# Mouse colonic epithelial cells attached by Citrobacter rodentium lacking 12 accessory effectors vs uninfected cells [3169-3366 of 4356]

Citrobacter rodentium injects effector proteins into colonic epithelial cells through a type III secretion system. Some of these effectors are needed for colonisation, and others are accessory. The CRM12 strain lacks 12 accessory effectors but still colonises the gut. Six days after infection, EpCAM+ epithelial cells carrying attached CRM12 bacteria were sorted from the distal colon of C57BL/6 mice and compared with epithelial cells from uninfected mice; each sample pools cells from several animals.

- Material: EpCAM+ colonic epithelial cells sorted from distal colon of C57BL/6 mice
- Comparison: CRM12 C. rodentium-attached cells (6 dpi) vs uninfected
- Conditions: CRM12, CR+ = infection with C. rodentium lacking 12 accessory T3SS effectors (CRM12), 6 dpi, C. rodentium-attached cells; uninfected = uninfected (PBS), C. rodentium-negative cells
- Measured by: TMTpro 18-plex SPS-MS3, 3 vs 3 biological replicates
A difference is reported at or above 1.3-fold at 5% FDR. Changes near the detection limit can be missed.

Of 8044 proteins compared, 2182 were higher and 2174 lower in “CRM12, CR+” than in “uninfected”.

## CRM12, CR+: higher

| Gene name | Protein | Organism | Fold change | Same direction in | q |
| --- | --- | --- | --- | --- | --- |
| Slc12a8 | Solute carrier family 12 member 8 | Mus musculus | 1.5x | 3/3 | 0.01 |
| Zwilch | Protein zwilch homolog | Mus musculus | 1.5x | 3/3 | 0.02 |
| Rsl1d1 | Ribosomal L1 domain-containing protein 1 | Mus musculus | 1.5x | 3/3 | 0.001 |
| Gnpat | Dihydroxyacetone phosphate acyltransferase | Mus musculus | 1.5x | 3/3 | 0.0006 |
| P4hb | Protein disulfide-isomerase | Mus musculus | 1.5x | 3/3 | 0.0009 |
| Pdss1 | All trans-polyprenyl-diphosphate synthase PDSS1 | Mus musculus | 1.5x | 3/3 | 0.002 |
| Cat | Catalase | Mus musculus | 1.5x | 3/3 | 0.0004 |
| Yif1b | Protein YIF1B | Mus musculus | 1.5x | 3/3 | 0.02 |
| Lrrc42 | Leucine-rich repeat-containing protein 42 | Mus musculus | 1.5x | 3/3 | 0.002 |
| Rexo1 | RNA exonuclease 1 homolog | Mus musculus | 1.5x | 3/3 | 0.01 |
| Vtn | Vitronectin | Mus musculus | 1.5x | 3/3 | 0.02 |
| Gps2 | G protein pathway suppressor 2 | Mus musculus | 1.5x | 3/3 | 0.001 |
| Cop1 | E3 ubiquitin-protein ligase COP1 | Mus musculus | 1.5x | 3/3 | 0.0005 |
| Ddx51 | ATP-dependent RNA helicase DDX51 | Mus musculus | 1.5x | 3/3 | 0.0007 |
| Mcm7 | DNA replication licensing factor MCM7 | Mus musculus | 1.5x | 3/3 | 0.0005 |
| Sema3c | Semaphorin-3C | Mus musculus | 1.5x | 3/3 | 0.001 |
| Ppp1r15b | Protein phosphatase 1 regulatory subunit 15B | Mus musculus | 1.5x | 3/3 | 0.004 |
| Rif1 | Telomere-associated protein RIF1 | Mus musculus | 1.5x | 3/3 | 0.01 |
| Tet3 | Methylcytosine dioxygenase TET3 | Mus musculus | 1.5x | 3/3 | 0.003 |
| Lgmn | Legumain | Mus musculus | 1.5x | 3/3 | 0.01 |
| Ext1 | Exostosin-1 | Mus musculus | 1.5x | 3/3 | 0.005 |
| Zfp91 | E3 ubiquitin-protein ligase ZFP91 | Mus musculus | 1.5x | 3/3 | 0.003 |
| Znf827 | Zinc finger protein 827 | Mus musculus | 1.5x | 3/3 | 0.005 |
| Nob1 | RNA-binding protein NOB1 | Mus musculus | 1.5x | 3/3 | 0.009 |
| Thoc3 | THO complex subunit 3 | Mus musculus | 1.5x | 3/3 | 0.001 |
| Zdhhc9 | Palmitoyltransferase ZDHHC9 | Mus musculus | 1.5x | 3/3 | 0.009 |
| Polr1c | DNA-directed RNA polymerases I and III subunit RPAC1 | Mus musculus | 1.5x | 3/3 | 0.04 |
| Galnt1 | Polypeptide N-acetylgalactosaminyltransferase 1 | Mus musculus | 1.5x | 3/3 | 0.0006 |
| Dnajb9 | DnaJ homolog subfamily B member 9 | Mus musculus | 1.5x | 3/3 | 0.003 |
| Edem3 | ER degradation-enhancing alpha-mannosidase-like protein 3 | Mus musculus | 1.5x | 3/3 | 0.0004 |
| Bmpr2 | Bone morphogenetic protein receptor type-2 | Mus musculus | 1.5x | 3/3 | 0.03 |
| Sigmar1 | Sigma non-opioid intracellular receptor 1 | Mus musculus | 1.5x | 3/3 | 0.002 |
| Sipa1l1 | Signal-induced proliferation-associated 1-like protein 1 | Mus musculus | 1.5x | 3/3 | 0.0005 |
| Nsd1 | Histone-lysine N-methyltransferase, H3 lysine-36 specific | Mus musculus | 1.5x | 3/3 | 0.003 |
| Afap1 | Actin filament-associated protein 1 | Mus musculus | 1.5x | 3/3 | 0.002 |
| Rexo4 | RNA exonuclease 4 | Mus musculus | 1.5x | 3/3 | 0.002 |
| Fam98a | Protein FAM98A | Mus musculus | 1.5x | 3/3 | 0.001 |
| Antkmt | Adenine nucleotide translocase lysine N-methyltransferase | Mus musculus | 1.5x | 3/3 | 0.01 |
| Cdcp1 | CUB domain-containing protein 1 | Mus musculus | 1.5x | 3/3 | 0.0004 |
| Adam9 | Disintegrin and metalloproteinase domain-containing protein 9 | Mus musculus | 1.5x | 3/3 | 0.002 |
| Resf1 | Retroelement silencing factor 1 | Mus musculus | 1.5x | 3/3 | 0.002 |
| Top1mt | DNA topoisomerase I, mitochondrial | Mus musculus | 1.5x | 3/3 | 0.01 |
| Tbl1x | F-box-like/WD repeat-containing protein TBL1X | Mus musculus | 1.5x | 3/3 | 0.0005 |
| Pex3 | Peroxisomal biogenesis factor 3 | Mus musculus | 1.5x | 3/3 | 0.0007 |
| Tmem259 | Membralin | Mus musculus | 1.5x | 3/3 | 0.002 |
| Cox14 | Cytochrome c oxidase assembly protein COX14 | Mus musculus | 1.5x | 3/3 | 0.002 |
| Rps19bp1 | Active regulator of SIRT1 | Mus musculus | 1.5x | 3/3 | 0.001 |
| Fbxo11 | F-box only protein 11 | Mus musculus | 1.5x | 3/3 | 0.002 |
| Rrp8 | Ribosomal RNA-processing protein 8 | Mus musculus | 1.5x | 3/3 | 0.003 |
| Thoc6 | THO complex subunit 6 homolog | Mus musculus | 1.5x | 3/3 | 0.003 |
| Vma21 | Vacuolar ATPase assembly integral membrane protein Vma21 | Mus musculus | 1.5x | 3/3 | 0.003 |
| St7 | Suppressor of tumorigenicity 7 protein | Mus musculus | 1.5x | 3/3 | 0.01 |
| Ssr3 | Translocon-associated protein subunit gamma | Mus musculus | 1.5x | 3/3 | 0.002 |
| Sidt1 | SID1 transmembrane family member 1 | Mus musculus | 1.5x | 3/3 | 0.01 |
| Sec62 | Translocation protein SEC62 | Mus musculus | 1.5x | 3/3 | 0.0005 |
| Thoc2 | THO complex subunit 2 | Mus musculus | 1.5x | 3/3 | 0.002 |
| Phip | PH-interacting protein | Mus musculus | 1.5x | 3/3 | 0.002 |
| Rreb1 | Ras-responsive element-binding protein 1 | Mus musculus | 1.5x | 3/3 | 0.002 |
| Mob4 | MOB-like protein phocein | Mus musculus | 1.5x | 3/3 | 0.003 |
| Acot8 | Acyl-coenzyme A thioesterase 8 | Mus musculus | 1.5x | 3/3 | 0.001 |
| Slc41a1 | Solute carrier family 41 member 1 | Mus musculus | 1.5x | 3/3 | 0.005 |
| Knop1 | Lysine-rich nucleolar protein 1 | Mus musculus | 1.5x | 3/3 | 0.002 |
| Emg1 | Ribosomal RNA small subunit methyltransferase NEP1 | Mus musculus | 1.5x | 3/3 | 0.003 |
| Them6 | Protein THEM6 | Mus musculus | 1.5x | 3/3 | 0.002 |
| Aldh1l2 | Mitochondrial 10-formyltetrahydrofolate dehydrogenase | Mus musculus | 1.5x | 3/3 | 0.01 |
| Flrt3 | Leucine-rich repeat transmembrane protein FLRT3 | Mus musculus | 1.5x | 3/3 | 0.002 |
| Ppp4r3b | Serine/threonine-protein phosphatase 4 regulatory subunit 3B | Mus musculus | 1.5x | 3/3 | 0.02 |
| Ints12 | Integrator complex subunit 12 | Mus musculus | 1.5x | 3/3 | 0.003 |
| Ddx31 | ATP-dependent DNA helicase DDX31 | Mus musculus | 1.5x | 3/3 | 0.002 |
| Zbtb33 | Transcriptional regulator Kaiso | Mus musculus | 1.5x | 3/3 | 0.02 |
| Muc2 | Mucin-2 | Mus musculus | 1.5x | 3/3 | 0.007 |
| Ttf1 | Transcription termination factor 1 | Mus musculus | 1.5x | 3/3 | 0.001 |
| Slc19a1 | Reduced folate transporter | Mus musculus | 1.5x | 3/3 | 0.01 |
| Fam118b | Protein FAM118B | Mus musculus | 1.5x | 3/3 | 0.02 |
| rfbB | dTDP-glucose 4,6-dehydratase | Citrobacter rodentium | 1.5x | 3/3 | 0.05 |
| Jmjd8 | JmjC domain-containing protein 8 | Mus musculus | 1.5x | 3/3 | 0.003 |
| Sec61a2 | Protein transport protein Sec61 subunit alpha isoform 2 | Mus musculus | 1.5x | 3/3 | 0.02 |
| Uqcc5 | Ubiquinol-cytochrome c reductase complex assembly factor 5 | Mus musculus | 1.5x | 3/3 | 0.005 |
| Scp2 | Sterol carrier protein 2 | Mus musculus | 1.5x | 3/3 | 0.0008 |
| Rasef | Ras and EF-hand domain-containing protein homolog | Mus musculus | 1.5x | 3/3 | 0.0008 |
| Cenpe | Centromere-associated protein E | Mus musculus | 1.5x | 3/3 | 0.04 |
| Q9D7E4 | UPF0449 protein C19orf25 homolog | Mus musculus | 1.5x | 3/3 | 0.003 |
| Hs2st1 | Heparan sulfate 2-O-sulfotransferase 1 | Mus musculus | 1.5x | 3/3 | 0.001 |
| St8sia5 | Alpha-2,8-sialyltransferase 8E | Mus musculus | 1.5x | 3/3 | 0.006 |
| Arhgef7 | Rho guanine nucleotide exchange factor 7 | Mus musculus | 1.5x | 3/3 | 0.0006 |
| Tpst2 | Protein-tyrosine sulfotransferase 2 | Mus musculus | 1.5x | 3/3 | 0.02 |
| Prim1 | DNA primase small subunit | Mus musculus | 1.5x | 3/3 | 0.02 |
| Ing3 | Inhibitor of growth protein 3 | Mus musculus | 1.5x | 3/3 | 0.008 |
| Pon1 | Serum paraoxonase/arylesterase 1 | Mus musculus | 1.5x | 3/3 | 0.03 |
| Get4 | Golgi to ER traffic protein 4 homolog | Mus musculus | 1.5x | 3/3 | 0.01 |
| Ubtf | Nucleolar transcription factor 1 | Mus musculus | 1.5x | 3/3 | 0.0008 |
| Rbm34 | RNA-binding protein 34 | Mus musculus | 1.5x | 3/3 | 0.001 |
| Sfswap | Splicing factor, suppressor of white-apricot homolog | Mus musculus | 1.5x | 3/3 | 0.01 |
| Nenf | Neudesin | Mus musculus | 1.5x | 3/3 | 0.0008 |
| Flot2 | Flotillin-2 | Mus musculus | 1.5x | 3/3 | 0.001 |
| Tmtc3 | Protein O-mannosyl-transferase TMTC3 | Mus musculus | 1.5x | 3/3 | 0.001 |
| Trim33 | E3 ubiquitin-protein ligase TRIM33 | Mus musculus | 1.5x | 3/3 | 0.0008 |
| Fsaf1 | 40S small subunit processome assembly factor 1 | Mus musculus | 1.5x | 3/3 | 0.003 |
| Tbl1xr1 | F-box-like/WD repeat-containing protein TBL1XR1 | Mus musculus | 1.5x | 3/3 | 0.001 |

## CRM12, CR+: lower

| Gene | Description | Fold change | Same direction in | q |
| --- | --- | --- | --- | --- |
| Nt5m | 5'(3')-deoxyribonucleotidase, mitochondrial | 1.5x | 3/3 | 0.01 |
| Epm2aip1 | EPM2A-interacting protein 1 | 1.5x | 3/3 | 0.02 |
| Bdh1 | D-beta-hydroxybutyrate dehydrogenase, mitochondrial | 1.5x | 3/3 | 0.0007 |
| Tsn | Translin | 1.5x | 3/3 | 0.01 |
| Unk | RING finger protein unkempt homolog | 1.5x | 3/3 | 0.005 |
| Cdhr5 | Cadherin-related family member 5 | 1.5x | 3/3 | 0.001 |
| Nit1 | Deaminated glutathione amidase | 1.5x | 3/3 | 0.0006 |
| Nploc4 | Nuclear protein localization protein 4 homolog | 1.5x | 3/3 | 0.0009 |
| Slc8b1 | Mitochondrial sodium/calcium exchanger protein | 1.5x | 3/3 | 0.007 |
| Dip2b | Disco-interacting protein 2 homolog B | 1.5x | 3/3 | 0.001 |
| Stx3 | Syntaxin-3 | 1.5x | 3/3 | 0.01 |
| Actn1 | Alpha-actinin-1 | 1.5x | 3/3 | 0.0008 |
| Prr5 | Proline-rich protein 5 | 1.5x | 3/3 | 0.03 |
| Rabgap1l | Rab GTPase-activating protein 1-like | 1.5x | 3/3 | 0.001 |
| Hsdl2 | Hydroxysteroid dehydrogenase-like protein 2 | 1.5x | 3/3 | 0.002 |
| Dvl2 | Segment polarity protein dishevelled homolog DVL-2 | 1.5x | 3/3 | 0.03 |
| Peak1 | Inactive tyrosine-protein kinase PEAK1 | 1.5x | 3/3 | 0.007 |
| Slc27a1 | Long-chain fatty acid transport protein 1 | 1.5x | 3/3 | 0.001 |
| Camk2g | Calcium/calmodulin-dependent protein kinase type II subunit gamma | 1.5x | 3/3 | 0.006 |
| Rabggta | Geranylgeranyl transferase type-2 subunit alpha | 1.5x | 3/3 | 0.004 |
| Usp25 | Ubiquitin carboxyl-terminal hydrolase 25 | 1.5x | 3/3 | 0.004 |
| Rabep2 | Rab GTPase-binding effector protein 2 | 1.5x | 3/3 | 0.0009 |
| Lgals2 | Galectin-2 | 1.5x | 3/3 | 0.01 |
| Nbeal2 | Neurobeachin-like protein 2 | 1.5x | 3/3 | 0.0009 |
| Zfp37 | Zinc finger protein 37 | 1.5x | 3/3 | 0.04 |
| Rraga | Ras-related GTP-binding protein A | 1.5x | 3/3 | 0.003 |
| Nek9 | Serine/threonine-protein kinase Nek9 | 1.5x | 3/3 | 0.003 |
| Map3k4 | Mitogen-activated protein kinase kinase kinase 4 | 1.5x | 3/3 | 0.01 |
| Cenpv | Centromere protein V | 1.5x | 3/3 | 0.002 |
| Chmp2b | Charged multivesicular body protein 2b | 1.5x | 3/3 | 0.002 |
| Relch | RAB11-binding protein RELCH | 1.5x | 3/3 | 0.001 |
| Lsm14b | Protein LSM14 homolog B | 1.5x | 3/3 | 0.004 |
| Vps8 | Vacuolar protein sorting-associated protein 8 homolog | 1.5x | 3/3 | 0.002 |
| Mov10 | Putative helicase MOV-10 | 1.5x | 3/3 | 0.001 |
| Dpep1 | Dipeptidase 1 | 1.5x | 3/3 | 0.008 |
| Tprg1l | Tumor protein p63-regulated gene 1-like protein | 1.5x | 3/3 | 0.007 |
| Snx27 | Sorting nexin-27 | 1.5x | 3/3 | 0.0009 |
| Ptpre | Receptor-type tyrosine-protein phosphatase epsilon | 1.5x | 3/3 | 0.002 |
| Uqcrq | Cytochrome b-c1 complex subunit 8 | 1.5x | 3/3 | 0.0006 |
| Tbc1d14 | TBC1 domain family member 14 | 1.5x | 3/3 | 0.01 |
| Bnip5 | Protein BNIP5 | 1.5x | 3/3 | 0.0008 |
| Nadk2 | NAD kinase 2, mitochondrial | 1.5x | 3/3 | 0.0009 |
| Rgs3 | Regulator of G-protein signaling 3 | 1.5x | 3/3 | 0.002 |
| Ciapin1 | Anamorsin | 1.5x | 3/3 | 0.01 |
| Bin3 | Bridging integrator 3 | 1.5x | 3/3 | 0.001 |
| H1-2 | Histone H1.2 | 1.5x | 3/3 | 0.0009 |
| Suclg2 | Succinate--CoA ligase [GDP-forming] subunit beta, mitochondrial | 1.5x | 3/3 | 0.0008 |
| Naxd | ATP-dependent (S)-NAD(P)H-hydrate dehydratase | 1.5x | 3/3 | 0.0007 |
| Csnk1g3 | Casein kinase I isoform gamma-3 | 1.5x | 3/3 | 0.006 |
| Ndufa12 | NADH dehydrogenase [ubiquinone] 1 alpha subcomplex subunit 12 | 1.5x | 3/3 | 0.001 |
| Rab11fip4 | Rab11 family-interacting protein 4 | 1.5x | 3/3 | 0.007 |
| Ndufa7 | NADH dehydrogenase [ubiquinone] 1 alpha subcomplex subunit 7 | 1.5x | 3/3 | 0.003 |
| Ndufb10 | NADH dehydrogenase [ubiquinone] 1 beta subcomplex subunit 10 | 1.5x | 3/3 | 0.001 |
| Smdt1 | Essential MCU regulator, mitochondrial | 1.5x | 3/3 | 0.03 |
| Ndufb3 | NADH dehydrogenase [ubiquinone] 1 beta subcomplex subunit 3 | 1.5x | 3/3 | 0.001 |
| Cblc | E3 ubiquitin-protein ligase CBL-C | 1.5x | 3/3 | 0.002 |
| Cul7 | Cullin-7 | 1.5x | 3/3 | 0.02 |
| Dlat | Dihydrolipoyllysine-residue acetyltransferase component of pyruvate dehydrogenase complex, mitochondrial | 1.5x | 3/3 | 0.002 |
| Elf4 | ETS-related transcription factor Elf-4 | 1.5x | 3/3 | 0.01 |
| Ndufb6 | NADH dehydrogenase [ubiquinone] 1 beta subcomplex subunit 6 | 1.5x | 3/3 | 0.002 |
| Uevld | Ubiquitin-conjugating enzyme E2 variant 3 | 1.5x | 3/3 | 0.01 |
| Pfkfb2 | 6-phosphofructo-2-kinase/fructose-2,6-bisphosphatase 2 | 1.5x | 3/3 | 0.002 |
| Nanp | N-acylneuraminate-9-phosphatase | 1.5x | 3/3 | 0.005 |
| Farp1 | FERM, ARHGEF and pleckstrin domain-containing protein 1 | 1.5x | 3/3 | 0.0007 |
| Pyroxd2 | Pyridine nucleotide-disulfide oxidoreductase domain-containing protein 2 | 1.5x | 3/3 | 0.006 |
| Tmx4 | Thioredoxin-related transmembrane protein 4 | 1.5x | 3/3 | 0.0009 |
| Lactb2 | Endoribonuclease LACTB2 | 1.5x | 3/3 | 0.002 |
| Ttc19 | Tetratricopeptide repeat protein 19, mitochondrial | 1.5x | 3/3 | 0.002 |
| Gcdh | Glutaryl-CoA dehydrogenase, mitochondrial | 1.5x | 3/3 | 0.001 |
| Iqgap1 | Ras GTPase-activating-like protein IQGAP1 | 1.5x | 3/3 | 0.0008 |
| Ghitm | Growth hormone-inducible transmembrane protein | 1.5x | 3/3 | 0.001 |
| Adgrg7 | Adhesion G-protein coupled receptor G7 | 1.5x | 3/3 | 0.002 |
| Tlcd1 | TLC domain-containing protein 1 | 1.5x | 3/3 | 0.01 |
| Katnip | Katanin-interacting protein | 1.5x | 3/3 | 0.02 |
| Nubpl | Iron-sulfur cluster transfer protein NUBPL | 1.5x | 3/3 | 0.001 |
| Cops8 | COP9 signalosome complex subunit 8 | 1.5x | 3/3 | 0.005 |
| Adck1 | AarF domain-containing protein kinase 1 | 1.5x | 3/3 | 0.002 |
| Cox5a | Cytochrome c oxidase subunit 5A, mitochondrial | 1.5x | 3/3 | 0.0008 |
| Zswim8 | Zinc finger SWIM domain-containing protein 8 | 1.5x | 3/3 | 0.003 |
| Atp5mj | ATP synthase F(0) complex subunit j, mitochondrial | 1.4x | 3/3 | 0.002 |
| Nfic | Nuclear factor 1 C-type | 1.4x | 3/3 | 0.02 |
| Oasl1 | 2'-5'-oligoadenylate synthase-like protein 1 | 1.4x | 3/3 | 0.004 |
| Hspa4 | Heat shock 70 kDa protein 4 | 1.4x | 3/3 | 0.0008 |
| Vcl | Vinculin | 1.4x | 3/3 | 0.004 |
| Tmem41a | Transmembrane protein 41A | 1.4x | 3/3 | 0.02 |
| Mpc2 | Mitochondrial pyruvate carrier 2 | 1.4x | 3/3 | 0.001 |
| Thyn1 | Thymocyte nuclear protein 1 | 1.4x | 3/3 | 0.003 |
| Actr1b | Beta-centractin | 1.4x | 3/3 | 0.006 |
| Cyp2d10 | Cytochrome P450 2D10 | 1.4x | 3/3 | 0.003 |
| Agpat3 | 1-acyl-sn-glycerol-3-phosphate acyltransferase gamma | 1.4x | 3/3 | 0.002 |
| Cox6a1 | Cytochrome c oxidase subunit 6A1, mitochondrial | 1.4x | 3/3 | 0.01 |
| Ndufv3 | NADH dehydrogenase [ubiquinone] flavoprotein 3, mitochondrial | 1.4x | 3/3 | 0.002 |
| Uba6 | Ubiquitin-like modifier-activating enzyme 6 | 1.4x | 3/3 | 0.001 |
| Rplp0 | Large ribosomal subunit protein uL10 | 1.4x | 3/3 | 0.001 |
| Ikbkb | Inhibitor of nuclear factor kappa-B kinase subunit beta | 1.4x | 3/3 | 0.0009 |
| Prkaca | cAMP-dependent protein kinase catalytic subunit alpha | 1.4x | 3/3 | 0.002 |
| Galc | Galactocerebrosidase | 1.4x | 3/3 | 0.009 |
| Cox4i1 | Cytochrome c oxidase subunit 4 isoform 1, mitochondrial | 1.4x | 3/3 | 0.001 |
| Adcy6 | Adenylate cyclase type 6 | 1.4x | 3/3 | 0.001 |